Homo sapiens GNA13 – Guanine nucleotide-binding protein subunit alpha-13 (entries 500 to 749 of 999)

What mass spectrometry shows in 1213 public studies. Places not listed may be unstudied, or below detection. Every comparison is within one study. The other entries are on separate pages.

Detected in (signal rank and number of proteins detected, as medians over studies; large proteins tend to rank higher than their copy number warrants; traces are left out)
hematopoietic stem cells	rank 1800 of 3500 (1 study)
3D bone model	rank 1800 of 3300 (1 study)
colorectal adenoma	rank 2200 of 5200 (2 studies, 1800 to 2700)
U1 cells (Homo sapiens with Human immunodeficiency virus 1)	rank 2500 of 6400 (1 study)
HK-2 cells	rank 2100 of 4600 (2 studies, 2000 to 2200)
EOL-1 cells	rank 2400 of 5900 (1 study)
acute myeloid leukemia cells	rank 2000 of 4300 (1 study)
SD-1 cells	rank 2400 of 5700 (1 study)
iPSC-derived cardiac cells	rank 2600 of 6800 (1 study)
THP-1 cells	rank 2200 of 5100 (15 studies, middle half 1800 to 2500)
MD55A3 cells	rank 2700 of 7700 (1 study)
dermal lymphatic endothelial cells	rank 2100 of 4600 (1 study)
hepatocytes	rank 2200 of 4800 (4 studies, 1400 to 2900)
myospheres	rank 1600 of 2500 (1 study)
naive T cells	rank 2300 of 5400 (1 study)
renal proximal tubular epithelial cells	rank 2700 of 7500 (1 study)
pericytes (Homo sapiens with Human immunodeficiency virus 1 with Severe acute respiratory syndrome coronavirus 2)	rank 2500 of 6500 (1 study)
teratoma	rank 1800 of 3400 (1 study)
frontal lobe	rank 1700 of 3000 (1 study)
SK-HEP-1 cells	rank 1900 of 3600 (1 study)
AC16 cells	rank 2500 of 6500 (2 studies, 2100 to 2900)
renal proximal tubular epithelial cells (Homo sapiens with BK polyomavirus)	rank 2700 of 7500 (1 study)
vertebra	rank 2400 of 5700 (1 study)
paraganglioma	rank 1900 of 3500 (1 study)
exocrine pancreas parenchyma	rank 1600 of 2500 (1 study)
A549 cells (Homo sapiens with Severe acute respiratory syndrome coronavirus 2)	rank 1900 of 3600 (3 studies, 1000 to 2100)
umbilical vein endothelial cells	rank 2400 of 5900 (3 studies, 2100 to 3200)
Capan-2 cells	rank 2200 of 4900 (1 study)
neural progenitor cells	rank 2700 of 7300 (3 studies, 2200 to 3500)
KYSE-270 cells	rank 2900 of 8300 (1 study)
HSMM-C3 cells	rank 2100 of 4100 (1 study)
SET-2 cells	rank 2500 of 5900 (1 study)
pancreatic β-like cell spheroids	rank 1600 of 2400 (1 study)
VCaP cells	rank 2600 of 6300 (2 studies, 1700 to 3400)
A375 cells	rank 2500 of 6100 (11 studies, middle half 2100 to 3200)
PL-21 cells	rank 2400 of 5700 (1 study)
Kasumi-1 cells	rank 2200 of 4500 (3 studies, 1300 to 2700)
soleus muscle	rank 2200 of 4700 (2 studies, 1900 to 2500)
skeletal muscle	rank 2200 of 4400 (4 studies, 2000 to 2800)
HD-MB03 cells	rank 2100 of 4300 (2 studies, 2100 to 2200)
bronchial epithelial cells (Homo sapiens with Severe acute respiratory syndrome coronavirus 2)	rank 2400 of 5400 (1 study)
myotubes	rank 2300 of 4800 (1 study)
2-cell embryo	rank 2500 of 6100 (1 study)
HEK293T cells	rank 2500 of 6000 (32 studies, middle half 1600 to 3000)
uterine fluid	rank 1600 of 2400 (1 study)
kidney cortex	rank 1800 of 3100 (3 studies, 660 to 2200)
right atrium	rank 2400 of 5200 (2 studies, 2100 to 2600)
CD34+ hematopoietic stem/progenitor cells	rank 2700 of 7000 (1 study)
low-density neutrophils	rank 1900 of 3200 (1 study)
HPNE cells	rank 2300 of 4900 (1 study)
LOUCY cells	rank 2000 of 3600 (1 study)
RD cells	rank 2900 of 7700 (2 studies, 2700 to 3100)
bone marrow plasma cells	rank 2300 of 4900 (2 studies, 2000 to 2600)
U937 cells	rank 2400 of 5400 (6 studies, 1000 to 2700)
right atrial appendage	rank 2100 of 3900 (1 study)
imBMEP-A cells	rank 2000 of 3500 (1 study)
H1299 cells	rank 2800 of 7300 (3 studies, 2400 to 3000)
OCI-AML5 cells	rank 2500 of 5900 (1 study)
foreskin fibroblasts	rank 2400 of 5100 (2 studies, 1900 to 2800)
monocytes (Homo sapiens with Zika virus)	rank 1800 of 2800 (1 study)
jejunal enteroids	rank 2700 of 6700 (1 study)
esophagus	rank 2600 of 5900 (2 studies, 1600 to 3500)
diffuse intrinsic pontine glioma cells	rank 1700 of 2600 (1 study)
SKM-1 cells	rank 2600 of 6000 (1 study)
skull bone marrow	rank 2200 of 4300 (1 study)
primary hepatocytes	rank 2500 of 5400 (2 studies, 2000 to 2900)
DKFZ-BT66 cells	rank 2500 of 5700 (1 study)
RH36 cells	rank 2200 of 4300 (1 study)
A549 cells (Homo sapiens with Influenza B virus)	rank 2500 of 5300 (1 study)
HCT-15 cells	rank 2600 of 5900 (2 studies, 2200 to 2900)
CD34+ bone marrow cells	rank 2200 of 4100 (1 study)
Caco-2 cells	rank 2400 of 5200 (3 studies, 980 to 2700)
osteoblasts	rank 2800 of 7100 (1 study)
BJ-5ta cells	rank 2700 of 6400 (1 study)
H460 cells	rank 2700 of 6500 (1 study)
RKO cells	rank 2700 of 6500 (6 studies, 1900 to 3500)
keratinocytes	rank 2200 of 4200 (5 studies, 1300 to 2400)
RT-112 cells	rank 1700 of 2600 (1 study)
bronchial epithelial cells (Homo sapiens with Severe acute respiratory syndrome-related coronavirus)	rank 2500 of 5400 (1 study)
T-REx-293 cells	rank 2900 of 7100 (2 studies, 2300 to 3400)
SIG-M5 cells	rank 2600 of 5800 (1 study)
Huh7 xenograft tumor (Homo sapiens with Mus musculus)	rank 2300 of 4400 (1 study)
pancreatic tumor epithelium	rank 1900 of 3200 (1 study)
SW480 cells	rank 2900 of 6900 (7 studies, 2300 to 3500)
HMEC-1 cells	rank 2000 of 3300 (1 study)
OCI-AML2 cells	rank 2500 of 5200 (2 studies, 1900 to 3100)
cancer cell lines	rank 2900 of 6900 (2 studies, 2100 to 3600)
kidney organoids	rank 2200 of 4200 (1 study)
hepatocyte spheroids	rank 2000 of 3400 (2 studies)
MDA-MB-415 cells	rank 2200 of 4000 (1 study)
fibroblasts (Homo sapiens with Murine respirovirus)	rank 3000 of 7300 (1 study)
92-1 cells	rank 1900 of 2900 (1 study)
CHME3 cells	rank 2200 of 3800 (1 study)
SK-MEL-147 cells	rank 3100 of 8000 (1 study)
SK-N-BE(2)-C cells	rank 2400 of 4700 (1 study)
tumor-associated macrophages	rank 2400 of 4700 (2 studies, 1100 to 3700)
double-positive cells	rank 2700 of 5800 (1 study)
C3A cells	rank 2100 of 3400 (1 study)
skeletal muscle myotubes	rank 2100 of 3400 (2 studies)
bone marrow mesenchymal stem cells	rank 2200 of 4000 (3 studies, 940 to 3100)
Ishikawa cells	rank 2900 of 6800 (1 study)
right ventricle myocardium	rank 1800 of 2600 (1 study)
giant cell tumor of bone cells	rank 3000 of 7000 (1 study)
iPSC-derived podocytes	rank 2100 of 3400 (1 study)
DKFZ-BT40 cells	rank 2700 of 5600 (1 study)
cytotrophoblast progenitor cells	rank 1900 of 2900 (1 study)
lymphoblastoid cells	rank 1900 of 2700 (1 study)
UPMM2 cells	rank 2000 of 3000 (1 study)
SW1463 cells	rank 3300 of 8600 (1 study)
left ventricle myocardium	rank 1900 of 2700 (1 study)
neurons	rank 2700 of 5800 (1 study)
UPMM3 cells	rank 2100 of 3200 (1 study)
bladder cancer cell lines	rank 2500 of 4900 (1 study)
limbal epithelial stem cells	rank 2300 of 4100 (1 study)
patient-derived glioblastoma cells	rank 2300 of 4100 (1 study)
OKF6/TERT1 cells	rank 2300 of 4100 (1 study)
HSB-2 cells	rank 2100 of 3300 (1 study)
cardiac microtissue	rank 2100 of 3300 (1 study)
H9 embryonic stem cells	rank 2500 of 4600 (1 study)
BLM cells	rank 3200 of 7700 (1 study)
NB4 cells	rank 2600 of 4900 (2 studies, 2300 to 2900)
head and neck squamous cell carcinoma tumor	rank 3500 of 9200 (1 study)
mesenchymal stem cells	rank 2900 of 6300 (3 studies, 1400 to 3600)
choroid plexus organoids	rank 2900 of 6300 (1 study)
HPB-ALL cells	rank 2100 of 3200 (1 study)
Expi293F cells	rank 2200 of 3400 (1 study)
UM-UC-3 cells	rank 2700 of 5200 (1 study)
A1847 cells	rank 2500 of 4400 (1 study)
HFFF-TERT fibroblasts (Homo sapiens with Vaccinia virus)	rank 3100 of 6900 (2 studies, 2600 to 3700)
MDA-MB-468 cells	rank 3100 of 6700 (3 studies, 2400 to 3700)
low-grade serous ovarian cancer cells	rank 2200 of 3400 (1 study)
SW480 and SW620 cells	rank 2300 of 3700 (1 study)
mammary xenograft tumor (Homo sapiens with Mus musculus)	rank 3400 of 8100 (1 study)
K562 cells	rank 3100 of 6900 (16 studies, middle half 2400 to 3800)
Caki-2 cells	rank 2200 of 3300 (1 study)
ChiPS4 cells	rank 2400 of 3900 (1 study)
LM3 cells	rank 2800 of 5300 (1 study)
peripheral blood leukocytes	rank 2400 of 4100 (1 study)
Tig120 fibroblasts	rank 2300 of 3500 (1 study)
JJN-3 cells	rank 3500 of 8400 (1 study)
urothelial tumor cells	rank 2400 of 3700 (1 study)
low-grade serous ovarian carcinoma cell lines	rank 2900 of 5500 (1 study)
HaCaT cells	rank 3000 of 5800 (5 studies, 1300 to 3100)
left atrium	rank 2800 of 5300 (1 study)
HFFF-TERT fibroblasts	rank 3200 of 6900 (2 studies, 2600 to 3800)
THP-1 cells (Homo sapiens with Semliki Forest virus)	rank 2700 of 4900 (1 study)
AMO-1 cells	rank 2800 of 5300 (1 study)
HT-29 cells	rank 3400 of 7500 (5 studies, 2500 to 4700)
Ramos cells	rank 2900 of 5500 (2 studies, 2700 to 3100)
HPAF-II cells	rank 2800 of 4900 (1 study)
osteosarcoma cells	rank 3300 of 7100 (1 study)
PANC-1 cells	rank 3300 of 7200 (4 studies, 2700 to 3700)
AGS cells	rank 2900 of 5300 (3 studies, 2800 to 3000)
KARPAS-45 cells	rank 2300 of 3400 (1 study)
bone marrow mesenchymal progenitor cells	rank 2300 of 3500 (1 study)
CuFi-5 cells	rank 2400 of 3700 (1 study)
stratum corneum	rank 2400 of 3500 (1 study)
coronary artery smooth muscle cells	rank 2400 of 3600 (2 studies)
OE33 cells	rank 3000 of 5500 (1 study)
MOLT-16 cells	rank 2300 of 3400 (1 study)
HaCaT cells (Homo sapiens with Human alphaherpesvirus 1)	rank 3100 of 5800 (1 study)
urothelial tumoroids	rank 2500 of 3800 (1 study)
pancreatic duct-like organoids	rank 2900 of 5200 (2 studies, 2500 to 3300)
H4 neuroglioma cells	rank 2400 of 3500 (1 study)
HCC1937 cells	rank 2600 of 4100 (1 study)
RPE1 cells	rank 2900 of 5100 (2 studies, 2800 to 3100)
urothelial cells (Homo sapiens with BK polyomavirus)	rank 3600 of 7500 (1 study)
Calu-3 cells (Homo sapiens with Severe acute respiratory syndrome coronavirus 2)	rank 3600 of 7400 (3 studies, 3300 to 4500)
N/TERT keratinocytes	rank 2900 of 4700 (1 study)
prostate cancer organoids	rank 3500 of 7100 (1 study)
colon organoids	rank 3600 of 7500 (1 study)
NCI-H929 cells	rank 3900 of 8500 (1 study)
KBM-7 cells	rank 3700 of 7500 (1 study)
urothelial cells	rank 3600 of 7500 (1 study)
HBEC3-KT cells	rank 2900 of 4600 (1 study)
KM12L4a cells	rank 3200 of 5600 (1 study)
colorectal cancer organoids	rank 3400 of 6300 (2 studies, 3200 to 3500)
T47D cells	rank 3000 of 5200 (4 studies, 2500 to 3500)
TIG-3 cells	rank 3500 of 6700 (1 study)
NCI-H2030 cells	rank 3200 of 5600 (2 studies, 2800 to 3700)
NT2-D1 cells	rank 3100 of 5000 (1 study)
143B cells	rank 2900 of 4500 (1 study)
Flp-In T-REx 293 cells	rank 4000 of 8300 (1 study)
articular chondrocytes	rank 3700 of 7200 (1 study)
embryoid bodies	rank 3700 of 7200 (1 study)
HEK293T cells (Homo sapiens with Severe acute respiratory syndrome coronavirus 2)	rank 3200 of 5200 (1 study)
NCI-H1568 cells	rank 3800 of 7200 (1 study)
Calu-3 cells	rank 3900 of 7400 (2 studies, 3200 to 4600)
HFFF-TERT fibroblasts (Homo sapiens with human cytomegalovirus)	rank 3400 of 5800 (1 study)
MUTZ-3 cells	rank 2900 of 4200 (1 study)
colon cancer cells	rank 3500 of 6100 (1 study)
dental pulp stem cells	rank 3000 of 4400 (1 study)
Ewing sarcoma xenograft tumors (Homo sapiens with Mus musculus)	rank 3500 of 5600 (1 study)
SCaBER cells	rank 3400 of 5400 (1 study)
BT40 cells	rank 3200 of 4600 (1 study)
KM12C cells	rank 3900 of 6800 (1 study)
stem cell-derived islets	rank 3300 of 4700 (1 study)
tumor	rank 3800 of 6200 (1 study)
NCI-H292 cells	rank 3800 of 6000 (1 study)
KM12 cells	rank 4300 of 6700 (1 study)
iPSC-derived midbrain progenitor cells	rank 4400 of 6700 (1 study)
KM12SM cells	rank 4400 of 6700 (1 study)
cultured breast cell line	rank 4500 of 6900 (1 study)

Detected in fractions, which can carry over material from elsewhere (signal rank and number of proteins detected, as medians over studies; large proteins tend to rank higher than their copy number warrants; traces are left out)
A549 cells, early endosomes (Homo sapiens with Influenza A virus)	rank 78 of 7400 (1 study)
middle frontal gyrus, membranes	rank 57 of 1700 (1 study)
A549 cells, late endosomes (Homo sapiens with Influenza A virus)	rank 130 of 7200 (1 study)
neuroblastoma xenograft, plasma membrane	rank 120 of 4300 (1 study)
retina, extracellular vesicles	rank 72 of 1300 (1 study)
LAPC-4 cells, extracellular vesicles	rank 160 of 5600 (1 study)
metastatic melanoma tissue, extracellular vesicles	rank 170 of 6000 (1 study)
AGS cells, extracellular vesicles (Homo sapiens with Helicobacter pylori)	rank 89 of 1600 (1 study)
PANC-1 cells, extracellular vesicles	rank 120 of 2500 (1 study)
brain white matter, myelin	rank 170 of 4600 (1 study)
SH-SY5Y cells, plasma membrane	rank 170 of 4600 (1 study)
NBL-S cells, plasma membrane	rank 180 of 4800 (1 study)
IMR-5 cells, plasma membrane	rank 200 of 4500 (1 study)
SK-N-AS cells, plasma membrane	rank 200 of 4400 (1 study)
plasma cells, cell surface	rank 180 of 3500 (1 study)
PC-3 cells, extracellular vesicles	rank 100 of 1000 (1 study)
MCF7 cells, membrane and organelle fraction	rank 140 of 1800 (1 study)
NB-EBC1 cells, plasma membrane	rank 240 of 5000 (1 study)
AGS cells, extracellular vesicles	rank 140 of 1400 (1 study)
SK-N-BE(2)-C cells, plasma membrane	rank 250 of 4900 (1 study)
NLF cells, plasma membrane	rank 260 of 4300 (1 study)
blood plasma, extracellular vesicles	rank 210 of 2500 (3 studies, 180 to 500)
HEK293T cells, lysosomes	rank 220 of 2700 (1 study)
Expi293F cells, extracellular vesicles	rank 240 of 2900 (1 study)
lung adenocarcinoma cell lines, membranes	rank 210 of 2200 (1 study)
B cells, cell surface	rank 88 of 380 (1 study)
cerebrospinal fluid, extracellular vesicles	rank 98 of 470 (1 study)
nasal epithelial cells, mucus	rank 290 of 4000 (1 study)
ARPE-19 cells, early endosomes	rank 240 of 2600 (1 study)
SW480 cells, extracellular vesicles	rank 190 of 1600 (2 studies, 190 to 200)
MCF10A cells, extracellular vesicles	rank 220 of 2100 (1 study)
MT-2 cells, extracellular vesicles (Homo sapiens with human T-lymphotropic virus 1)	rank 120 of 570 (1 study)
trophectoderm stem cells, extracellular vesicles	rank 240 of 2300 (1 study)
K562 cells, lysosomal insoluble fraction	rank 300 of 3600 (1 study)
NGP cells, plasma membrane	rank 370 of 5500 (1 study)
MOLM-14 cells, extracellular vesicles	rank 270 of 2800 (1 study)
PLB-985 cells, extracellular vesicles	rank 200 of 1500 (1 study)
PLB-985 cells, extracellular vesicles (Homo sapiens with Aspergillus fumigatus)	rank 200 of 1500 (1 study)
spinal cord, synaptoneurosomes	rank 380 of 5500 (1 study)
urine, extracellular vesicles	rank 210 of 1500 (5 studies, 46 to 790)
MOLM-13 cells, mitochondria	rank 240 of 2100 (1 study)
bronchial epithelial cells, mucus	rank 340 of 4000 (1 study)
OMM2.5 cells, extracellular vesicles	rank 220 of 1600 (1 study)
white matter, extracellular vesicles	rank 340 of 3500 (1 study)
B-ALL cell lines, cell surface	rank 160 of 750 (1 study)
Jurkat cells, extracellular vesicles	rank 390 of 4100 (2 studies, 310 to 460)
HCT116 cells, membranes	rank 380 of 3800 (1 study)